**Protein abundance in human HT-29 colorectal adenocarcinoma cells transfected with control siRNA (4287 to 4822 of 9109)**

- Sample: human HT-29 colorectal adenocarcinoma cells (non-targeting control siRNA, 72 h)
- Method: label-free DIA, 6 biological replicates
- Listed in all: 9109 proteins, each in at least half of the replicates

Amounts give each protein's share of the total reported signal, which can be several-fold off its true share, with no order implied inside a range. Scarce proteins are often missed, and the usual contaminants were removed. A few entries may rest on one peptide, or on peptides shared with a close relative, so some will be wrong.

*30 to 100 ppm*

| gene name | protein name |
| --- | --- |
| AFTPH | Aftiphilin |
| ARHGAP5 | Rho GTPase-activating protein 5 |
| BAG3 | BAG family molecular chaperone regulator 3 |
| BLOC1S3 | Biogenesis of lysosome-related organelles complex 1 subunit 3 |
| CCDC51 | Mitochondrial potassium channel |
| CENPB | Major centromere autoantigen B |
| CREG1 | Protein CREG1 |
| CYP20A1 | Cytochrome P450 20A1 |
| DHPS | Deoxyhypusine synthase |
| DMAC2L | ATP synthase subunit s, mitochondrial |
| DNLZ | DNL-type zinc finger protein |
| DVL1 | Segment polarity protein dishevelled homolog DVL-1 |
| FAAH | Fatty-acid amide hydrolase 1 |
| FASTKD2 | FAST kinase domain-containing protein 2, mitochondrial |
| GTF2E2 | Transcription initiation factor IIE subunit beta |
| INTS14 | Integrator complex subunit 14 |
| KDELR2 | ER lumen protein-retaining receptor 2 |
| KEAP1 | Kelch-like ECH-associated protein 1 |
| KMT2A | Histone-lysine N-methyltransferase 2A |
| MTG1 | Mitochondrial ribosome-associated GTPase 1 |
| NDC80 | Kinetochore protein NDC80 homolog |
| NEK9 | Serine/threonine-protein kinase Nek9 |
| PCGF2 | Polycomb group RING finger protein 2 |
| PEX1 | Peroxisomal ATPase PEX1 |
| PPIP5K1 | Inositol hexakisphosphate and diphosphoinositol-pentakisphosphate kinase 1 |
| PPP2R5A | Serine/threonine-protein phosphatase 2A 56 kDa regulatory subunit alpha isoform |
| QRSL1 | Glutamyl-tRNA(Gln) amidotransferase subunit A, mitochondrial |
| REEP6 | Receptor expression-enhancing protein 6 |
| RFT1 | Man(5)GlcNAc(2)-PP-dolichol translocation protein RFT1 |
| RIPK3 | Receptor-interacting serine/threonine-protein kinase 3 |
| SFSWAP | Splicing factor, suppressor of white-apricot homolog |
| SLC25A27 | Mitochondrial uncoupling protein 4 |
| SLC7A6 | Y+L amino acid transporter 2 |
| SMURF1 | E3 ubiquitin-protein ligase SMURF1 |
| TEFM | Transcription elongation factor, mitochondrial |
| TRADD | Tumor necrosis factor receptor type 1-associated DEATH domain protein |
| TRMT1 | tRNA (guanine(26)-N(2))-dimethyltransferase |
| TSSC4 | U5 small nuclear ribonucleoprotein TSSC4 |
| WDR26 | WD repeat-containing protein 26 |

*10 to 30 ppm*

| symbol | description |
| --- | --- |
| AAMP | Angio-associated migratory cell protein |
| ABCB8 | Mitochondrial potassium channel ATP-binding subunit |
| ABRAXAS2 | BRISC complex subunit Abraxas 2 |
| ACAP2 | Arf-GAP with coiled-coil, ANK repeat and PH domain-containing protein 2 |
| ACTR5 | Actin-related protein 5 |
| ADO | 2-aminoethanethiol dioxygenase |
| AGAP3 | Arf-GAP with GTPase, ANK repeat and PH domain-containing protein 3 |
| AGPAT3 | 1-acyl-sn-glycerol-3-phosphate acyltransferase gamma |
| AGTRAP | Type-1 angiotensin II receptor-associated protein |
| AKAP17A | A-kinase anchor protein 17A |
| AKTIP | AKT-interacting protein |
| ALDH1A3 | Retinaldehyde dehydrogenase 3 |
| ALKBH2 | DNA oxidative demethylase ALKBH2 |
| ANAPC1 | Anaphase-promoting complex subunit 1 |
| ANKLE2 | Ankyrin repeat and LEM domain-containing protein 2 |
| ANXA9 | Annexin A9 |
| AP3M2 | AP-3 complex subunit mu-2 |
| AP3S2 | AP-3 complex subunit sigma-2 |
| APOO | MICOS complex subunit MIC26 |
| APPL2 | DCC-interacting protein 13-beta |
| ARHGAP29 | Rho GTPase-activating protein 29 |
| ARHGEF10L | Rho guanine nucleotide exchange factor 10-like protein |
| ARID2 | AT-rich interactive domain-containing protein 2 |
| ARL6 | ADP-ribosylation factor-like protein 6 |
| ASCC1 | Activating signal cointegrator 1 complex subunit 1 |
| ASDURF | ASNSD1 upstream open reading frame protein |
| ASF1A | Histone chaperone ASF1A |
| ASH1L | Histone-lysine N-methyltransferase ASH1L |
| ATG5 | Autophagy protein 5 |
| ATG9A | Autophagy-related protein 9A |
| ATL2 | Atlastin-2 |
| ATP8B1 | Phospholipid-transporting ATPase IC |
| ATXN3 | Ataxin-3 |
| AUP1 | Lipid droplet-regulating VLDL assembly factor AUP1 |
| AURKAIP1 | Small ribosomal subunit protein mS38 |
| AZGP1 | Zinc-alpha-2-glycoprotein |
| B3GALT6 | Beta-1,3-galactosyltransferase 6 |
| BAZ1A | Bromodomain adjacent to zinc finger domain protein 1A |
| BCAP29 | B-cell receptor-associated protein 29 |
| BCL2L11 | Bcl-2-like protein 11 |
| BECN1 | Beclin-1 |
| BGN | Biglycan |
| BLOC1S1 | Biogenesis of lysosome-related organelles complex 1 subunit 1 |
| BLOC1S4 | Biogenesis of lysosome-related organelles complex 1 subunit 4 |
| BLVRA | Biliverdin reductase A |
| BRAT1 | Integrator complex assembly factor BRAT1 |
| BRCA2 | Breast cancer type 2 susceptibility protein |
| BRD1 | Bromodomain-containing protein 1 |
| BRD3 | Bromodomain-containing protein 3 |
| BRPF3 | Bromodomain and PHD finger-containing protein 3 |
| C1D | Nuclear nucleic acid-binding protein C1D |
| CAPN7 | Calpain-7 |
| CARD19 | Caspase recruitment domain-containing protein 19 |
| CCDC25 | Coiled-coil domain-containing protein 25 |
| CCDC9B | Coiled-coil domain-containing protein 9B |
| CCNH | Cyclin-H |
| CD320 | CD320 antigen |
| CD58 | Lymphocyte function-associated antigen 3 |
| CDC45 | Cell division control protein 45 homolog |
| CDCP1 | CUB domain-containing protein 1 |
| CDYL | Chromodomain Y-like protein |
| CEP131 | Centrosomal protein of 131 kDa |
| CETN2 | Centrin-2 |
| CFAP298 | Cilia- and flagella-associated protein 298 |
| CGAS | Cyclic GMP-AMP synthase |
| CHCHD1 | Small ribosomal subunit protein mS37 |
| CHMP1B | Charged multivesicular body protein 1b |
| CHTF8 | Chromosome transmission fidelity protein 8 homolog |
| CHURC1 | Protein Churchill |
| CIC | Protein capicua homolog |
| CIT | Citron Rho-interacting kinase |
| CKS2 | Cyclin-dependent kinases regulatory subunit 2 |
| CLCN7 | H(+)/Cl(-) exchange transporter 7 |
| CMTM6 | CKLF-like MARVEL transmembrane domain-containing protein 6 |
| CMTR2 | Cap-specific mRNA (nucleoside-2'-O-)-methyltransferase 2 |
| COA7 | Cytochrome c oxidase assembly factor 7 |
| COMMD3 | COMM domain-containing protein 3 |
| COPRS | Coordinator of PRMT5 and differentiation stimulator |
| CORO2A | Coronin-2A |
| CORO7 | Coronin-7 |
| COX15 | Heme A synthase COX15 |
| COX20 | Cytochrome c oxidase assembly protein COX20, mitochondrial |
| COX7A2L | Cytochrome c oxidase subunit 7A2-like, mitochondrial |
| CPNE2 | Copine-2 |
| CPVL | Probable serine carboxypeptidase CPVL |
| CRIPT | Cysteine-rich PDZ-binding protein |
| CRTAP | Cartilage-associated protein |
| CRYBG3 | Very large A-kinase anchor protein |
| CTSS | Cathepsin S |
| CUSTOS | Protein CUSTOS |
| DAGLB | Diacylglycerol lipase-beta |
| DAPK3 | Death-associated protein kinase 3 |
| DCAF16 | DDB1- and CUL4-associated factor 16 |
| DCTN3 | Dynactin subunit 3 |
| DCTN5 | Dynactin subunit 5 |
| DEF8 | Differentially expressed in FDCP 8 homolog |
| DENND10 | DENN domain-containing protein 10 |
| DENND2D | DENN domain-containing protein 2D |
| DENND4C | DENN domain-containing protein 4C |
| DGAT1 | Diacylglycerol O-acyltransferase 1 |
| DHRS3 | Short-chain dehydrogenase/reductase 3 |
| DHRS7 | Dehydrogenase/reductase SDR family member 7 |
| DHX38 | Pre-mRNA-splicing factor ATP-dependent RNA helicase PRP16 |
| DLG3 | Disks large homolog 3 |
| DNAJA4 | DnaJ homolog subfamily A member 4 |
| DNAJB4 | DnaJ homolog subfamily B member 4 |
| DNAJC17 | DnaJ homolog subfamily C member 17 |
| DNTTIP1 | Deoxynucleotidyltransferase terminal-interacting protein 1 |
| DOCK6 | Dedicator of cytokinesis protein 6 |
| DPAGT1 | UDP-N-acetylglucosamine--dolichyl-phosphate N-acetylglucosaminephosphotransferase |
| DPH5 | Diphthine methyl ester synthase |
| DPH6 | Diphthine--ammonia ligase |
| DYRK1B | Dual specificity tyrosine-phosphorylation-regulated kinase 1B |
| ECE1 | Endothelin-converting enzyme 1 |
| EFR3A | Protein EFR3 homolog A |
| EHBP1 | EH domain-binding protein 1 |
| EHHADH | Peroxisomal bifunctional enzyme |
| EHMT1 | Histone-lysine N-methyltransferase EHMT1 |
| EPB41L2 | Band 4.1-like protein 2 |
| ERC1 | ELKS/Rab6-interacting/CAST family member 1 |
| ERCC6L | DNA excision repair protein ERCC-6-like |
| ERF | ETS domain-containing transcription factor ERF |
| ERI1 | 3'-5' exoribonuclease 1 |
| ETNK1 | Ethanolamine kinase 1 |
| EZH2 | Histone-lysine N-methyltransferase EZH2 |
| FA2H | Fatty acid 2-hydroxylase |
| FABP1 | Fatty acid-binding protein, liver |
| FAM110C | Protein FAM110C |
| FAM210A | Protein FAM210A |
| FANCI | Fanconi anemia group I protein |
| FAR2 | Fatty acyl-CoA reductase 2 |
| FBXO3 | F-box only protein 3 |
| FDX1 | Adrenodoxin, mitochondrial |
| FGD4 | FYVE, RhoGEF and PH domain-containing protein 4 |
| FGFR2 | Fibroblast growth factor receptor 2 |
| FHIP1B | FHF complex subunit HOOK-interacting protein 1B |
| FIBP | Acidic fibroblast growth factor intracellular-binding protein |
| FKBP8 | Peptidyl-prolyl cis-trans isomerase FKBP8 |
| FNBP4 | Formin-binding protein 4 |
| FRY | Protein furry homolog |
| FUT4 | Alpha-(1,3)-fucosyltransferase 4 |
| GABPA | GA-binding protein alpha chain |
| GATB | Glutamyl-tRNA(Gln) amidotransferase subunit B, mitochondrial |
| GATC | Glutamyl-tRNA(Gln) amidotransferase subunit C, mitochondrial |
| GDAP2 | Ganglioside-induced differentiation-associated protein 2 |
| GDF15 | Growth/differentiation factor 15 |
| GEMIN8 | Gem-associated protein 8 |
| GET1 | Guided entry of tail-anchored proteins factor 1 |
| GGPS1 | Geranylgeranyl pyrophosphate synthase |
| GINS2 | DNA replication complex GINS protein PSF2 |
| GLB1L2 | Beta-galactosidase-1-like protein 2 |
| GLE1 | mRNA export factor GLE1 |
| GMEB1 | Glucocorticoid modulatory element-binding protein 1 |
| GMFG | Glia maturation factor gamma |
| GORASP1 | Golgi reassembly-stacking protein 1 |
| GPD1L | Glycerol-3-phosphate dehydrogenase 1-like protein |
| GPR179 | Probable G-protein coupled receptor 179 |
| GTF2H4 | General transcription factor IIH subunit 4 |
| GTPBP1 | GTP-binding protein 1 |
| HAUS4 | HAUS augmin-like complex subunit 4 |
| HCCS | Holocytochrome c-type synthase |
| HDAC7 | Histone deacetylase 7 |
| HELZ | Probable helicase with zinc finger domain |
| HGD | Homogentisate 1,2-dioxygenase |
| HLA-C | HLA class I histocompatibility antigen, C alpha chain |
| HLCS | Biotin--protein ligase |
| HMG20A | High mobility group protein 20A |
| HPS6 | BLOC-2 complex member HPS6 |
| HSD17B7 | 3-keto-steroid reductase/17-beta-hydroxysteroid dehydrogenase 7 |
| HSDL1 | Inactive hydroxysteroid dehydrogenase-like protein 1 |
| IFFO2 | Intermediate filament family orphan 2 |
| IFIH1 | Interferon-induced helicase C domain-containing protein 1 |
| IFIT2 | Interferon-induced protein with tetratricopeptide repeats 2 |
| IFT70B | Intraflagellar transport protein 70B |
| IGFBP4 | Insulin-like growth factor-binding protein 4 |
| IKBIP | Inhibitor of nuclear factor kappa-B kinase-interacting protein |
| IKBKG | NF-kappa-B essential modulator |
| INTS10 | Integrator complex subunit 10 |
| INTS9 | Integrator complex subunit 9 |
| IPO11 | Importin-11 |
| IQGAP3 | Ras GTPase-activating-like protein IQGAP3 |
| IRF9 | Interferon regulatory factor 9 |
| ITM2B | Integral membrane protein 2B |
| ITM2C | Integral membrane protein 2C |
| ITPR1 | Inositol 1,4,5-trisphosphate-gated calcium channel ITPR1 |
| KANK1 | KN motif and ankyrin repeat domain-containing protein 1 |
| KAT7 | Histone acetyltransferase KAT7 |
| KCTD12 | BTB/POZ domain-containing protein KCTD12 |
| KDSR | 3-ketodihydrosphingosine reductase |
| KIF3A | Kinesin-like protein KIF3A |
| KLHDC4 | Kelch domain-containing protein 4 |
| KLK10 | Kallikrein-10 |
| L1RE1 | LINE-1 retrotransposable element ORF1 protein |
| L2HGDH | L-2-hydroxyglutarate dehydrogenase, mitochondrial |
| LAMA3 | Laminin subunit alpha-3 |
| LATS1 | Serine/threonine-protein kinase LATS1 |
| LCMT1 | Leucine carboxyl methyltransferase 1 |
| LDAF1 | Lipid droplet assembly factor 1 |
| LDLR | Low-density lipoprotein receptor |
| LETMD1 | LETM1 domain-containing protein 1 |
| LMF2 | Lipase maturation factor 2 |
| LMTK2 | Serine/threonine-protein kinase LMTK2 |
| LPAR2 | Lysophosphatidic acid receptor 2 |
| LPCAT1 | Lysophosphatidylcholine acyltransferase 1 |
| LPIN2 | Phosphatidate phosphatase LPIN2 |
| LRCH4 | Leucine-rich repeat and calponin homology domain-containing protein 4 |
| LRG1 | Leucine-rich alpha-2-glycoprotein |
| LRRC8A | Volume-regulated anion channel subunit LRRC8A |
| LRRC8C | Volume-regulated anion channel subunit LRRC8C |
| LYPLAL1 | Lysophospholipase-like protein 1 |
| MAN1B1 | Endoplasmic reticulum mannosyl-oligosaccharide 1,2-alpha-mannosidase |
| MAP3K4 | Mitogen-activated protein kinase kinase kinase 4 |
| MAP4K5 | Mitogen-activated protein kinase kinase kinase kinase 5 |
| MAPRE3 | Microtubule-associated protein RP/EB family member 3 |
| MARK3 | MAP/microtubule affinity-regulating kinase 3 |
| MAU2 | MAU2 chromatid cohesion factor homolog |
| MCL1 | Induced myeloid leukemia cell differentiation protein Mcl-1 |
| MDP1 | Magnesium-dependent phosphatase 1 |
| MEA1 | Male-enhanced antigen 1 |
| MEAF6 | Chromatin modification-related protein MEAF6 |
| MED20 | Mediator of RNA polymerase II transcription subunit 20 |
| MEF2D | Myocyte-specific enhancer factor 2D |
| METTL16 | RNA N(6)-adenosine-methyltransferase METTL16 |
| MFF | Mitochondrial fission factor |
| MFGE8 | Lactadherin |
| MGAT2 | Alpha-1,6-mannosyl-glycoprotein 2-beta-N-acetylglucosaminyltransferase |
| MGME1 | Mitochondrial genome maintenance exonuclease 1 |
| MIA | Melanoma-derived growth regulatory protein |
| MICU1 | Calcium uptake protein 1, mitochondrial |
| MICU2 | Calcium uptake protein 2, mitochondrial |
| MITD1 | MIT domain-containing protein 1 |
| MLLT6 | Protein AF-17 |
| MMP15 | Matrix metalloproteinase-15 |
| MMTAG2 | Multiple myeloma tumor-associated protein 2 |
| MPHOSPH6 | M-phase phosphoprotein 6 |
| MPZL2 | Myelin protein zero-like protein 2 |
| MRFAP1 | MORF4 family-associated protein 1 |
| MRPL30 | Large ribosomal subunit protein uL30m |
| MRPL35 | Large ribosomal subunit protein bL35m |
| MRPL54 | Large ribosomal subunit protein mL54 |
| MRTFB | Myocardin-related transcription factor B |
| MST1R | Macrophage-stimulating protein receptor |
| MT-CYB | Cytochrome b |
| MT-ND4 | NADH-ubiquinone oxidoreductase chain 4 |
| MTIF2 | Translation initiation factor IF-2, mitochondrial |
| MTM1 | Myotubularin |
| MVB12A | Multivesicular body subunit 12A |
| MYO9B | Unconventional myosin-IXb |
| MYORG | Myogenesis-regulating glycosidase |
| NAT14 | Probable N-acetyltransferase 14 |
| NCALD | Neurocalcin-delta |
| NCAPD3 | Condensin-2 complex subunit D3 |
| NCBP3 | Nuclear cap-binding protein subunit 3 |
| NCDN | Neurochondrin |
| NDRG1 | Protein NDRG1 |
| NDRG2 | Protein NDRG2 |
| NDUFA3 | NADH dehydrogenase [ubiquinone] 1 alpha subcomplex subunit 3 |
| NEB | Nebulin |
| NFIB | Nuclear factor 1 B-type |
| NFKB2 | Nuclear factor NF-kappa-B p100 subunit |
| NFKBIB | NF-kappa-B inhibitor beta |
| NFRKB | Nuclear factor related to kappa-B-binding protein |
| NFYB | Nuclear transcription factor Y subunit beta |
| NR2F6 | Nuclear receptor subfamily 2 group F member 6 |
| NSD2 | Histone-lysine N-methyltransferase NSD2 |
| NUCB2 | Nucleobindin-2 |
| NUDT12 | NAD-capped RNA hydrolase NUDT12 |
| NUDT2 | Bis(5'-nucleosyl)-tetraphosphatase [asymmetrical] |
| NUF2 | Kinetochore protein Nuf2 |
| OPA3 | Optic atrophy 3 protein |
| OSBPL11 | Oxysterol-binding protein-related protein 11 |
| OSBPL3 | Oxysterol-binding protein-related protein 3 |
| OSBPL5 | Oxysterol-binding protein-related protein 5 |
| OTULIN | Ubiquitin thioesterase otulin |
| OVCA2 | Esterase OVCA2 |
| PADI1 | Protein-arginine deiminase type-1 |
| PADI2 | Protein-arginine deiminase type-2 |
| PAIP2 | Polyadenylate-binding protein-interacting protein 2 |
| PALD1 | Paladin |
| PALS1 | Protein PALS1 |
| PANK2 | Pantothenate kinase 2, mitochondrial |
| PARP12 | Protein mono-ADP-ribosyltransferase PARP12 |
| PARS2 | Probable proline--tRNA ligase, mitochondrial |
| PBK | Lymphokine-activated killer T-cell-originated protein kinase |
| PCBD2 | Pterin-4-alpha-carbinolamine dehydratase 2 |
| PCF11 | Pre-mRNA cleavage complex 2 protein Pcf11 |
| PCIF1 | mRNA (2'-O-methyladenosine-N(6)-)-methyltransferase |
| PCMTD1 | Protein-L-isoaspartate O-methyltransferase domain-containing protein 1 |
| PDLIM7 | PDZ and LIM domain protein 7 |
| PDPK1 | 3-phosphoinositide-dependent protein kinase 1 |
| PEAK1 | Inactive tyrosine-protein kinase PEAK1 |
| PEX11B | Peroxisomal membrane protein 11B |
| PEX19 | Peroxisomal biogenesis factor 19 |
| PEX3 | Peroxisomal biogenesis factor 3 |
| PFKFB2 | 6-phosphofructo-2-kinase/fructose-2,6-bisphosphatase 2 |
| PGM2L1 | Glucose 1,6-bisphosphate synthase |
| PHC3 | Polyhomeotic-like protein 3 |
| PHF3 | PHD finger protein 3 |
| PHKA2 | Phosphorylase b kinase regulatory subunit alpha, liver isoform |
| PHRF1 | PHD and RING finger domain-containing protein 1 |
| PIKFYVE | 1-phosphatidylinositol 3-phosphate 5-kinase |
| PIP4P1 | Type 1 phosphatidylinositol 4,5-bisphosphate 4-phosphatase |
| PLCD3 | 1-phosphatidylinositol 4,5-bisphosphate phosphodiesterase delta-3 |
| PLEKHA5 | Pleckstrin homology domain-containing family A member 5 |
| PLEKHF1 | Pleckstrin homology domain-containing family F member 1 |
| PLEKHF2 | Pleckstrin homology domain-containing family F member 2 |
| PLGRKT | Plasminogen receptor (KT) |
| PLXNA1 | Plexin-A1 |
| POGLUT1 | Protein O-glucosyltransferase 1 |
| POLR2I | DNA-directed RNA polymerase II subunit RPB9 |
| POLR3C | DNA-directed RNA polymerase III subunit RPC3 |
| POM121C | Nuclear envelope pore membrane protein POM 121C |
| POP4 | Ribonuclease P protein subunit p29 |
| PPFIBP2 | Liprin-beta-2 |
| PPIL2 | RING-type E3 ubiquitin-protein ligase PPIL2 |
| PPP1R12C | Protein phosphatase 1 regulatory subunit 12C |
| PPP2CB | Serine/threonine-protein phosphatase 2A catalytic subunit beta isoform |
| PPP4R2 | Serine/threonine-protein phosphatase 4 regulatory subunit 2 |
| PREPL | Prolyl endopeptidase-like |
| PRKCZ | Protein kinase C zeta type |
| PROM2 | Prominin-2 |
| PRR15 | Proline-rich protein 15 |
| PRSS8 | Prostasin |
| PSMG4 | Proteasome assembly chaperone 4 |
| PTCD1 | Pentatricopeptide repeat-containing protein 1, mitochondrial |
| PTDSS2 | Phosphatidylserine synthase 2 |
| PTER | N-acetyltaurine hydrolase |
| PTPN23 | Tyrosine-protein phosphatase non-receptor type 23 |
| PTPN3 | Tyrosine-protein phosphatase non-receptor type 3 |
| PTPRD | Receptor-type tyrosine-protein phosphatase delta |
| PUDP | Pseudouridine-5'-phosphatase |
| PWP1 | Periodic tryptophan protein 1 homolog |
| RAB32 | Ras-related protein Rab-32 |
| RABGAP1L | Rab GTPase-activating protein 1-like |
| RB1CC1 | RB1-inducible coiled-coil protein 1 |
| RBL2 | Retinoblastoma-like protein 2 |
| RBMS1 | RNA-binding motif, single-stranded-interacting protein 1 |
| RBMS2 | RNA-binding motif, single-stranded-interacting protein 2 |
| RBMX2 | RNA-binding motif protein, X-linked 2 |
| RBMXL1 | RNA binding motif protein, X-linked-like-1 |
| RFX1 | MHC class II regulatory factor RFX1 |
| RICTOR | Rapamycin-insensitive companion of mTOR |
| RIOK2 | Serine/threonine-protein kinase RIO2 |
| RIPK2 | Receptor-interacting serine/threonine-protein kinase 2 |
| RNF114 | E3 ubiquitin-protein ligase RNF114 |
| RNF149 | E3 ubiquitin-protein ligase RNF149 |
| RNF31 | E3 ubiquitin-protein ligase RNF31 |
| ROR2 | Tyrosine-protein kinase transmembrane receptor ROR2 |
| RPP25L | Ribonuclease P protein subunit p25-like protein |
| RPS19BP1 | Active regulator of SIRT1 |
| RPS6KB2 | Ribosomal protein S6 kinase beta-2 |
| RPTOR | Regulatory-associated protein of mTOR |
| RRAGA | Ras-related GTP-binding protein A |
| RSRC2 | Arginine/serine-rich coiled-coil protein 2 |
| RTKN | Rhotekin |
| RUFY2 | RUN and FYVE domain-containing protein 2 |
| RXRB | Retinoic acid receptor RXR-beta |
| SAMD1 | Sterile alpha motif domain-containing protein 1 |
| SAMD4B | Protein Smaug homolog 2 |
| SBF1 | Myotubularin-related protein 5 |
| SCOC | Short coiled-coil protein |
| SDSL | Serine dehydratase-like |
| SEC22A | Vesicle-trafficking protein SEC22a |
| SEL1L | Protein sel-1 homolog 1 |
| SELENOF | Selenoprotein F |
| SELENOT | Thioredoxin reductase-like selenoprotein T |
| SENP3 | Sentrin-specific protease 3 |
| SEPHS2 | Selenide, water dikinase 2 |
| SETDB1 | Histone-lysine N-methyltransferase SETDB1 |
| SH3BP1 | SH3 domain-binding protein 1 |
| SHPK | Sedoheptulokinase |
| SHROOM1 | Protein Shroom1 |
| SLAIN2 | SLAIN motif-containing protein 2 |
| SLC12A4 | Solute carrier family 12 member 4 |
| SLC25A15 | Mitochondrial ornithine transporter 1 |
| SLC25A17 | Peroxisomal membrane protein PMP34 |
| SLC25A32 | Solute carrier family 25 member 32 |
| SLC38A1 | Sodium-coupled neutral amino acid symporter 1 |
| SLC6A6 | Sodium- and chloride-dependent taurine transporter |
| SLMAP | Sarcolemmal membrane-associated protein |
| SMARCA2 | SWI/SNF-related matrix-associated actin-dependent regulator of chromatin subfamily A member 2 |
| SMARCD1 | SWI/SNF-related matrix-associated actin-dependent regulator of chromatin subfamily D member 1 |
| SMARCD3 | SWI/SNF-related matrix-associated actin-dependent regulator of chromatin subfamily D member 3 |
| SMG1 | Serine/threonine-protein kinase SMG1 |
| SMG5 | Nonsense-mediated mRNA decay factor SMG5 |
| SMG8 | Nonsense-mediated mRNA decay factor SMG8 |
| SMIM20 | Small integral membrane protein 20 |
| SMIM22 | Small integral membrane protein 22 |
| SMYD3 | Histone-lysine N-methyltransferase SMYD3 |
| SNX17 | Sorting nexin-17 |
| SPAG1 | Sperm-associated antigen 1 |
| SPAG7 | Sperm-associated antigen 7 |
| SPAST | Spastin |
| SPEN | Msx2-interacting protein |
| SPIN1 | Spindlin-1 |
| SPRYD7 | SPRY domain-containing protein 7 |
| SRA1 | Steroid receptor RNA activator 1 |
| SRXN1 | Sulfiredoxin-1 |
| STAT2 | Signal transducer and activator of transcription 2 |
| STAT5A | Signal transducer and activator of transcription 5A |
| STIM2 | Stromal interaction molecule 2 |
| STING1 | Stimulator of interferon genes protein |
| STX8 | Syntaxin-8 |
| STXBP6 | Syntaxin-binding protein 6 |
| SUDS3 | Sin3 histone deacetylase corepressor complex component SDS3 |
| SURF1 | Surfeit locus protein 1 |
| SYF2 | Pre-mRNA-splicing factor SYF2 |
| SYK | Tyrosine-protein kinase SYK |
| SYNJ2BP | Synaptojanin-2-binding protein |
| SYS1 | Protein SYS1 homolog |
| TAF12 | Transcription initiation factor TFIID subunit 12 |
| TAF6 | Transcription initiation factor TFIID subunit 6 |
| TAF7 | Transcription initiation factor TFIID subunit 7 |
| TANC1 | Protein TANC1 |
| TAOK1 | Serine/threonine-protein kinase TAO1 |
| TAOK3 | Serine/threonine-protein kinase TAO3 |
| TARBP1 | tRNA (guanosine(18)-2'-O)-methyltransferase TARBP1 |
| TBC1D23 | TBC1 domain family member 23 |
| TCAF1 | TRPM8 channel-associated factor 1 |
| TCF25 | Ribosome quality control complex subunit TCF25 |
| TEAD3 | Transcriptional enhancer factor TEF-5 |
| TERF2 | Telomeric repeat-binding factor 2 |
| TEX30 | Testis-expressed protein 30 |
| TFDP1 | Transcription factor Dp-1 |
| THEM4 | Acyl-coenzyme A thioesterase THEM4 |
| THTPA | Thiamine-triphosphatase |
| TIMM10 | Mitochondrial import inner membrane translocase subunit Tim10 |
| TMBIM1 | Protein lifeguard 3 |
| TMEM102 | Transmembrane protein 102 |
| TMEM11 | Transmembrane protein 11, mitochondrial |
| TMEM179B | Transmembrane protein 179B |
| TMEM69 | Transmembrane protein 69 |
| TMF1 | TATA element modulatory factor |
| TMPRSS4 | Transmembrane protease serine 4 |
| TMX4 | Thioredoxin-related transmembrane protein 4 |
| TOM1 | Target of Myb1 membrane trafficking protein |
| TRAPPC6A | Trafficking protein particle complex subunit 6A |
| TRAPPC6B | Trafficking protein particle complex subunit 6B |
| TRIAP1 | TP53-regulated inhibitor of apoptosis 1 |
| TRIM34 | E3 ubiquitin-protein ligase TRIM34 |
| TRIM56 | E3 ubiquitin-protein ligase TRIM56 |
| TRIOBP | TRIO and F-actin-binding protein |
| TRPM4 | Transient receptor potential cation channel subfamily M member 4 |
| TRUB1 | Pseudouridylate synthase TRUB1 |
| TSC22D4 | TSC22 domain family protein 4 |
| TTC12 | Tetratricopeptide repeat protein 12 |
| TTC13 | Tetratricopeptide repeat protein 13 |
| TTYH3 | Protein tweety homolog 3 |
| TUBGCP5 | Gamma-tubulin complex component 5 |
| TXNL4A | Thioredoxin-like protein 4A |
| TYMS | Thymidylate synthase |
| UACA | Uveal autoantigen with coiled-coil domains and ankyrin repeats |
| UBAP1 | Ubiquitin-associated protein 1 |
| UBE2B | Ubiquitin-conjugating enzyme E2 B |
| UBE2G2 | Ubiquitin-conjugating enzyme E2 G2 |
| UBL3 | Ubiquitin-like protein 3 |
| UBL7 | Ubiquitin-like protein 7 |
| UBN2 | Ubinuclein-2 |
| UBP1 | Upstream-binding protein 1 |
| UBR2 | E3 ubiquitin-protein ligase UBR2 |
| UBXN6 | UBX domain-containing protein 6 |
| UEVLD | Ubiquitin-conjugating enzyme E2 variant 3 |
| ULK3 | Serine/threonine-protein kinase ULK3 |
| UNC93B1 | Protein unc-93 homolog B1 |
| UQCC3 | Ubiquinol-cytochrome-c reductase complex assembly factor 3 |
| URB1 | Nucleolar pre-ribosomal-associated protein 1 |
| USF1 | Upstream stimulatory factor 1 |
| USP28 | Ubiquitin carboxyl-terminal hydrolase 28 |
| USP40 | Ubiquitin carboxyl-terminal hydrolase 40 |
| UXT | Protein UXT |
| VIPAS39 | Spermatogenesis-defective protein 39 homolog |
| VPS72 | Vacuolar protein sorting-associated protein 72 homolog |
| VTI1B | Vesicle transport through interaction with t-SNAREs homolog 1B |
| WAC | WW domain-containing adapter protein with coiled-coil |
| WDFY1 | WD repeat and FYVE domain-containing protein 1 |
| WDR44 | WD repeat-containing protein 44 |
| WDR7 | WD repeat-containing protein 7 |
| WDR70 | WD repeat-containing protein 70 |
| WDTC1 | WD and tetratricopeptide repeats protein 1 |
| WFDC2 | WAP four-disulfide core domain protein 2 |
| WIZ | Protein Wiz |
| XIAP | E3 ubiquitin-protein ligase XIAP |
| YIF1A | Protein YIF1A |
| YIPF5 | Protein YIPF5 |
| ZBTB45 | Zinc finger and BTB domain-containing protein 45 |
| ZC3H7A | Zinc finger CCCH domain-containing protein 7A |
| ZDHHC3 | Palmitoyltransferase ZDHHC3 |
| ZFAND1 | AN1-type zinc finger protein 1 |
| ZGPAT | Zinc finger CCCH-type with G patch domain-containing protein |
| ZMAT2 | Zinc finger matrin-type protein 2 |
| ZNF148 | Zinc finger protein 148 |
| ZNF318 | Zinc finger protein 318 |
| ZNF512 | Zinc finger protein 512 |
| ZNF687 | Zinc finger protein 687 |
| ZNF787 | Zinc finger protein 787 |
| ZNF813 | Zinc finger protein 813 |
| ZWILCH | Protein zwilch homolog |